== SGF14f, SGF14f in Glycine max ==

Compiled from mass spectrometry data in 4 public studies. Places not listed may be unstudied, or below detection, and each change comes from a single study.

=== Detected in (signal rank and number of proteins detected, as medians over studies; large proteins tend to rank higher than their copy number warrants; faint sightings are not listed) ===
• leaf  no. 720 of 7200 (1 study)
• radicle  no. 550 of 3100 (1 study)
• root  no. 810 of 5500 (1 study)
• alternative protein food  no. 1800 of 4300 (1 study)

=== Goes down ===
• 50 mM CaCl2 vs water — radicles of germinating soybean seeds — 1.5x (n=3)